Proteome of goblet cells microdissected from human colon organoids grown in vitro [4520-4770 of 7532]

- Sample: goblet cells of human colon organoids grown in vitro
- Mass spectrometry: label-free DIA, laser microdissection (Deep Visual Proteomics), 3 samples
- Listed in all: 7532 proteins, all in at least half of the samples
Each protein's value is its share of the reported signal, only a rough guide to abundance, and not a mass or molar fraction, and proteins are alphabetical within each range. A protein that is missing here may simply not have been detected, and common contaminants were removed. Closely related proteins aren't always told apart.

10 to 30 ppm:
Gene name,Accession,Description
ABCB1,P08183,ATP-dependent translocase ABCB1
ABCB7,O75027,"Iron-sulfur clusters transporter ABCB7, mitochondrial"
ACYP1,P07311,Acylphosphatase-1
ADAM15,Q13444,Disintegrin and metalloproteinase domain-containing protein 15
ADO,Q96SZ5,2-aminoethanethiol dioxygenase
AFG2B,Q9BVQ7,ATPase family gene 2 protein homolog B
AKAP7,O43687,A-kinase anchor protein 7 isoforms alpha and beta
ALG11,Q2TAA5,"GDP-Man:Man(3)GlcNAc(2)-PP-Dol alpha-1,2-mannosyltransferase"
ALOXE3,Q9BYJ1,Hydroperoxide isomerase ALOXE3
ANKS1A,Q92625,Ankyrin repeat and SAM domain-containing protein 1A
AP4M1,O00189,AP-4 complex subunit mu-1
ARMCX3,Q9UH62,Armadillo repeat-containing X-linked protein 3
ARRDC1,Q8N5I2,Arrestin domain-containing protein 1
ARVCF,O00192,Splicing regulator ARVCF
ASRGL1,Q7L266,Isoaspartyl peptidase/L-asparaginase
ATG5,Q9H1Y0,Autophagy protein 5
ATM,Q13315,Serine-protein kinase ATM
ATP2C2,O75185,Calcium-transporting ATPase type 2C member 2
B3GAT3,O94766,Galactosylgalactosylxylosylprotein 3-beta-glucuronosyltransferase 3
B4GALT5,O43286,"Beta-1,4-galactosyltransferase 5"
BASP1,P80723,Brain acid soluble protein 1
BCL2L13,Q9BXK5,Bcl-2-like protein 13
C1orf198,Q9H425,Uncharacterized protein C1orf198
C2CD5,Q86YS7,C2 domain-containing protein 5
C9orf78,Q9NZ63,Splicing factor C9orf78
CAB39L,Q9H9S4,Calcium-binding protein 39-like
CARNMT1,Q8N4J0,Carnosine N-methyltransferase
CAVIN3,Q969G5,Caveolae-associated protein 3
CCDC154,A6NI56,Coiled-coil domain-containing protein 154
CDHR2,Q9BYE9,Cadherin-related family member 2
CDK18,Q07002,Cyclin-dependent kinase 18
CERT1,Q9Y5P4,Ceramide transfer protein
CFAP91,Q7Z4T9,Cilia- and flagella-associated protein 91
CIAO2A,Q9H5X1,Cytosolic iron-sulfur assembly component 2A
CMTR1,Q8N1G2,Cap-specific mRNA (nucleoside-2'-O-)-methyltransferase 1
CNOT11,Q9UKZ1,CCR4-NOT transcription complex subunit 11
COL4A1,P02462,Collagen alpha-1(IV) chain
COMMD6,Q7Z4G1,COMM domain-containing protein 6
COPZ2,Q9P299,Coatomer subunit zeta-2
CPVL,Q9H3G5,Probable serine carboxypeptidase CPVL
CST6,Q15828,Cystatin-M
CTSG,P08311,Cathepsin G
CWC27,Q6UX04,Spliceosome-associated protein CWC27 homolog
CYP27A1,Q02318,"Sterol 26-hydroxylase, mitochondrial"
DAB2,P98082,Disabled homolog 2
DCUN1D1,Q96GG9,DCN1-like protein 1
DDX10,Q13206,Probable ATP-dependent RNA helicase DDX10
DDX31,Q9H8H2,ATP-dependent DNA helicase DDX31
DHX40,Q8IX18,Probable ATP-dependent RNA helicase DHX40
DIS3L2,Q8IYB7,DIS3-like exonuclease 2
DNAAF2,Q9NVR5,Protein kintoun
DNAJA4,Q8WW22,DnaJ homolog subfamily A member 4
DNAJB2,P25686,DnaJ homolog subfamily B member 2
DNAJC1,Q96KC8,DnaJ homolog subfamily C member 1
DNAJC21,Q5F1R6,DnaJ homolog subfamily C member 21
DPP9,Q86TI2,Dipeptidyl peptidase 9
DRAP1,Q14919,Dr1-associated corepressor
DUOX1,Q9NRD9,Dual oxidase 1
DYRK1A,Q13627,Dual specificity tyrosine-phosphorylation-regulated kinase 1A
ECD,O95905,Protein ecdysoneless homolog
ECE1,P42892,Endothelin-converting enzyme 1
EP300,Q09472,Histone acetyltransferase p300
EPB41L5,Q9HCM4,Band 4.1-like protein 5
EXD2,Q9NVH0,Exonuclease 3'-5' domain-containing protein 2
EXOSC5,Q9NQT4,Exosome complex component RRP46
FABP2,P12104,"Fatty acid-binding protein, intestinal"
FAM13A,O94988,Protein FAM13A
FAM177A1,Q8N128,Protein FAM177A1
FAM83F,Q8NEG4,Protein FAM83F
FARP1,Q9Y4F1,"FERM, ARHGEF and pleckstrin domain-containing protein 1"
FARS2,O95363,"Phenylalanine--tRNA ligase, mitochondrial"
FBLN1,P23142,Fibulin-1
FERMT2,Q96AC1,Fermitin family homolog 2
GALC,P54803,Galactocerebrosidase
GATM,P50440,"Glycine amidinotransferase, mitochondrial"
GCNT3,O95395,"Beta-1,3-galactosyl-O-glycosyl-glycoprotein beta-1,6-N-acetylglucosaminyltransferase 3"
GDPD3,Q7L5L3,Lysophospholipase D GDPD3
GIT2,Q14161,ARF GTPase-activating protein GIT2
GNPAT,O15228,Dihydroxyacetone phosphate acyltransferase
GNPNAT1,Q96EK6,Glucosamine 6-phosphate N-acetyltransferase
GOLT1B,Q9Y3E0,Vesicle transport protein GOT1B
GPATCH4,Q5T3I0,G patch domain-containing protein 4
GPN1,Q9HCN4,GPN-loop GTPase 1
GSK3A,P49840,Glycogen synthase kinase-3 alpha
GTF3C4,Q9UKN8,General transcription factor 3C polypeptide 4
GUK1,Q16774,Guanylate kinase
HACL1,Q9UJ83,2-hydroxyacyl-CoA lyase 1
HAUS8,Q9BT25,HAUS augmin-like complex subunit 8
HDHD2,Q9H0R4,Haloacid dehalogenase-like hydrolase domain-containing protein 2
HEATR5B,Q9P2D3,HEAT repeat-containing protein 5B
HEBP2,Q9Y5Z4,Heme-binding protein 2
HPS6,Q86YV9,BLOC-2 complex member HPS6
IFIH1,Q9BYX4,Interferon-induced helicase C domain-containing protein 1
INTS9,Q9NV88,Integrator complex subunit 9
IRF2BP1,Q8IU81,Interferon regulatory factor 2-binding protein 1
JAGN1,Q8N5M9,Protein jagunal homolog 1
KDM3A,Q9Y4C1,Lysine-specific demethylase 3A
KDM4B,O94953,Lysine-specific demethylase 4B
KEAP1,Q14145,Kelch-like ECH-associated protein 1
KIF4A,O95239,Chromosome-associated kinesin KIF4A
KRTCAP3,Q53RY4,Keratinocyte-associated protein 3
LAMC2,Q13753,Laminin subunit gamma-2
LDHD,Q86WU2,"Probable D-lactate dehydrogenase, mitochondrial"
LGR5,O75473,Leucine-rich repeat-containing G-protein coupled receptor 5
LLGL1,Q15334,Lethal(2) giant larvae protein homolog 1
LRIG1,Q96JA1,Leucine-rich repeats and immunoglobulin-like domains protein 1
LRRC7,Q96NW7,Leucine-rich repeat-containing protein 7
LSM5,Q9Y4Y9,U6 snRNA-associated Sm-like protein LSm5
LTBP1,Q14766,Latent-transforming growth factor beta-binding protein 1
LYRM7,Q5U5X0,Complex III assembly factor LYRM7
MADD,Q8WXG6,MAP kinase-activating death domain protein
MAGI1,Q96QZ7,"Membrane-associated guanylate kinase, WW and PDZ domain-containing protein 1"
MANSC1,Q9H8J5,MANSC domain-containing protein 1
MAPKAPK3,Q16644,MAP kinase-activated protein kinase 3
MARF1,Q9Y4F3,Meiosis regulator and mRNA stability factor 1
MATN2,O00339,Matrilin-2
MDC1,Q14676,Mediator of DNA damage checkpoint protein 1
MEAK7,Q6P9B6,MTOR-associated protein MEAK7
METTL16,Q86W50,RNA N(6)-adenosine-methyltransferase METTL16
MGAT1,P26572,"Alpha-1,3-mannosyl-glycoprotein 2-beta-N-acetylglucosaminyltransferase"
MICAL2,O94851,[F-actin]-monooxygenase MICAL2
MICALL1,Q8N3F8,MICAL-like protein 1
MMP14,P50281,Matrix metalloproteinase-14
MOCS2,O96007,Molybdopterin synthase catalytic subunit
MOCS3,O95396,Adenylyltransferase and sulfurtransferase MOCS3
MORF4L1,Q9UBU8,Mortality factor 4-like protein 1
MPP7,Q5T2T1,MAGUK p55 subfamily member 7
MRGBP,Q9NV56,MRG/MORF4L-binding protein
MRPL42,Q9Y6G3,Large ribosomal subunit protein mL42
MRPS21,P82921,Small ribosomal subunit protein bS21m
MSH3,P20585,DNA mismatch repair protein Msh3
MTR,Q99707,Methionine synthase
MYO9B,Q13459,Unconventional myosin-IXb
NCCRP1,Q6ZVX7,F-box only protein 50
NDE1,Q9NXR1,Nuclear distribution protein nudE homolog 1
NDUFA1,O15239,NADH dehydrogenase [ubiquinone] 1 alpha subcomplex subunit 1
NDUFAF1,Q9Y375,"Complex I intermediate-associated protein 30, mitochondrial"
NGDN,Q8NEJ9,Neuroguidin
NKAP,Q8N5F7,NF-kappa-B-activating protein
NOP53,Q9NZM5,Ribosome biogenesis protein NOP53
NOX1,Q9Y5S8,NADPH oxidase 1
NPNT,Q6UXI9,Nephronectin
ORC2,Q13416,Origin recognition complex subunit 2
OSBPL11,Q9BXB4,Oxysterol-binding protein-related protein 11
OTC,P00480,"Ornithine transcarbamylase, mitochondrial"
OTOP2,Q7RTS6,Proton channel OTOP2
PAFAH2,Q99487,"Platelet-activating factor acetylhydrolase 2, cytoplasmic"
PCYOX1L,Q8NBM8,Prenylcysteine oxidase 1-like
PEX1,O43933,Peroxisomal ATPase PEX1
PIK3AP1,Q6ZUJ8,Phosphoinositide 3-kinase adapter protein 1
PIK3C2B,O00750,Phosphatidylinositol 4-phosphate 3-kinase C2 domain-containing subunit beta
PIK3R4,Q99570,Phosphoinositide 3-kinase regulatory subunit 4
PLCG1,P19174,"1-phosphatidylinositol 4,5-bisphosphate phosphodiesterase gamma-1"
PNPLA4,P41247,Patatin-like phospholipase domain-containing protein 4
POLB,P06746,DNA polymerase beta
POLR2K,P53803,"DNA-directed RNA polymerases I, II, and III subunit RPABC4"
POLR3C,Q9BUI4,DNA-directed RNA polymerase III subunit RPC3
POLRMT,O00411,"DNA-directed RNA polymerase, mitochondrial"
POP4,O95707,Ribonuclease P protein subunit p29
PPP3CB,P16298,Serine/threonine-protein phosphatase 2B catalytic subunit beta isoform
PPP4R1,Q8TF05,Serine/threonine-protein phosphatase 4 regulatory subunit 1
PRKACB,P22694,cAMP-dependent protein kinase catalytic subunit beta
PRKCI,P41743,Protein kinase C iota type
PRR15L,Q9BU68,Proline-rich protein 15-like protein
PTPN12,Q05209,Tyrosine-protein phosphatase non-receptor type 12
PTPN2,P17706,Tyrosine-protein phosphatase non-receptor type 2
RAB4B,P61018,Ras-related protein Rab-4B
RAC3,P60763,Ras-related C3 botulinum toxin substrate 3
RAP1GAP,P47736,Rap1 GTPase-activating protein 1
RARS2,Q5T160,"Probable arginine--tRNA ligase, mitochondrial"
RBM19,Q9Y4C8,Probable RNA-binding protein 19
RBM45,Q8IUH3,RNA-binding protein 45
RINT1,Q6NUQ1,RAD50-interacting protein 1
RNF25,Q96BH1,E3 ubiquitin-protein ligase RNF25
RPTOR,Q8N122,Regulatory-associated protein of mTOR
RPUSD2,Q8IZ73,Pseudouridylate synthase RPUSD2
SDSL,Q96GA7,Serine dehydratase-like
SENP3,Q9H4L4,Sentrin-specific protease 3
SERF2,P84101,Small EDRK-rich factor 2
SERPINB13,Q9UIV8,Serpin B13
SERPINB7,O75635,Serpin B7
SERPINB8,P50452,Serpin B8
SFT2D3,Q587I9,Vesicle transport protein SFT2C
SLC27A1,Q6PCB7,Long-chain fatty acid transport protein 1
SLC35B3,Q9H1N7,Adenosine 3'-phospho 5'-phosphosulfate transporter 2
SLC38A10,Q9HBR0,Solute carrier family 38 member 10
SMG7,Q92540,Nonsense-mediated mRNA decay factor SMG7
SMNDC1,O75940,Survival of motor neuron-related-splicing factor 30
SNAPIN,O95295,SNARE-associated protein Snapin
SOS1,Q07889,Son of sevenless homolog 1
SOX9,P48436,Transcription factor SOX-9
SP3,Q02447,Transcription factor Sp3
SPATA20,Q8TB22,Spermatogenesis-associated protein 20
SPG21,Q9NZD8,Maspardin
SPG7,Q9UQ90,Mitochondrial inner membrane m-AAA protease component paraplegin
SPIN1,Q9Y657,Spindlin-1
SPTY2D1,Q68D10,Protein SPT2 homolog
SSR2,P43308,Translocon-associated protein subunit beta
STK10,O94804,Serine/threonine-protein kinase 10
SURF1,Q15526,Surfeit locus protein 1
SYF2,O95926,Pre-mRNA-splicing factor SYF2
SYTL1,Q8IYJ3,Synaptotagmin-like protein 1
SYTL4,Q96C24,Synaptotagmin-like protein 4
SYVN1,Q86TM6,E3 ubiquitin-protein ligase synoviolin
TBC1D8B,Q0IIM8,TBC1 domain family member 8B
TBXAS1,P24557,Thromboxane-A synthase
TCIRG1,Q13488,V-type proton ATPase 116 kDa subunit a 3
TGS1,Q96RS0,Trimethylguanosine synthase
TIMM10,P62072,Mitochondrial import inner membrane translocase subunit Tim10
TIMP1,P01033,Metalloproteinase inhibitor 1
TMEM115,Q12893,Transmembrane protein 115
TMEM51,Q9NW97,Transmembrane protein 51
TMTC3,Q6ZXV5,Protein O-mannosyl-transferase TMTC3
TOMM7,Q9P0U1,Mitochondrial import receptor subunit TOM7 homolog
TRAPPC1,Q9Y5R8,Trafficking protein particle complex subunit 1
TRAPPC12,Q8WVT3,Trafficking protein particle complex subunit 12
TRAPPC13,A5PLN9,Trafficking protein particle complex subunit 13
TRAPPC9,Q96Q05,Trafficking protein particle complex subunit 9
TRIM33,Q9UPN9,E3 ubiquitin-protein ligase TRIM33
TRPT1,Q86TN4,tRNA 2'-phosphotransferase 1
TSEN34,Q9BSV6,tRNA-splicing endonuclease subunit Sen34
TTC9C,Q8N5M4,Tetratricopeptide repeat protein 9C
TUBB1,Q9H4B7,Tubulin beta-1 chain
TUFT1,Q9NNX1,Tuftelin
TXN2,Q99757,"Thioredoxin, mitochondrial"
UBA7,P41226,Ubiquitin-like modifier-activating enzyme 7
UBE2A,P49459,Ubiquitin-conjugating enzyme E2 A
UBE2Q1,Q7Z7E8,Ubiquitin-conjugating enzyme E2 Q1
UBLCP1,Q8WVY7,Ubiquitin-like domain-containing CTD phosphatase 1
UBR1,Q8IWV7,E3 ubiquitin-protein ligase UBR1
UGGT2,Q9NYU1,UDP-glucose:glycoprotein glucosyltransferase 2
UPF3B,Q9BZI7,Regulator of nonsense transcripts 3B
USP19,O94966,Ubiquitin carboxyl-terminal hydrolase 19
UTP15,Q8TED0,U3 small nucleolar RNA-associated protein 15 homolog
UTP25,Q68CQ4,U3 small nucleolar RNA-associated protein 25 homolog
UVRAG,Q9P2Y5,UV radiation resistance-associated gene protein
VEGFA,P15692,"Vascular endothelial growth factor A, long form"
VPS26C,O14972,Vacuolar protein sorting-associated protein 26C
VPS50,Q96JG6,Syndetin
VTI1A,Q96AJ9,Vesicle transport through interaction with t-SNAREs homolog 1A
WAC,Q9BTA9,WW domain-containing adapter protein with coiled-coil
WASHC2A,Q641Q2,WASH complex subunit 2A
WDR46,O15213,WD repeat-containing protein 46
WDR5,P61964,WD repeat-containing protein 5
WWP2,O00308,NEDD4-like E3 ubiquitin-protein ligase WWP2
XIAP,P98170,E3 ubiquitin-protein ligase XIAP
YJU2,Q9BW85,Splicing factor YJU2
ZAP70,P43403,Tyrosine-protein kinase ZAP-70
ZC3HC1,Q86WB0,Zinc finger C3HC-type protein 1
ZNF687,Q8N1G0,Zinc finger protein 687
ZNRF2,Q8NHG8,E3 ubiquitin-protein ligase ZNRF2